**Pyruvate carboxylase (SAOUHSC_01064) in Staphylococcus aureus [Q2G2C1]**

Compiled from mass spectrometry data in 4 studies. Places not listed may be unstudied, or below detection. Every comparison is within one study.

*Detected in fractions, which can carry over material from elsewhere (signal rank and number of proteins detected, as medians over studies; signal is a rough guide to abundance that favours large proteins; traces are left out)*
cultured cells, cell surface; #79 of 750 (1 study)
cultured cells, culture medium; #140 of 590 (1 study)

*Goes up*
ciprofloxacin-resistant Staphylococcus aureus (strain NCTC 8325 background); A549 cell infection environment vs TSB medium: 2.9× (n=3)
ciprofloxacin-sensitive Staphylococcus aureus (strain NCTC 8325 background); A549 cell infection environment vs TSB medium: 4.4× (n=3)
Staphylococcus aureus USA300 JE2 strains grown in Mueller-Hinton broth; monensin-resistant mutant 2 vs susceptible parent strain: 1.3× (n=2)
Staphylococcus aureus USA300 JE2 strains grown in Mueller-Hinton broth; monensin-resistant mutant 4 vs susceptible parent strain: 1.5× (n=2)

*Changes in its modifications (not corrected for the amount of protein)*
S503 phosphorylation (Q2G2C1): Staphylococcus aureus cultures exposed to acidic DMEM; stp deletion vs wild type: quantified only in wild type (n=4)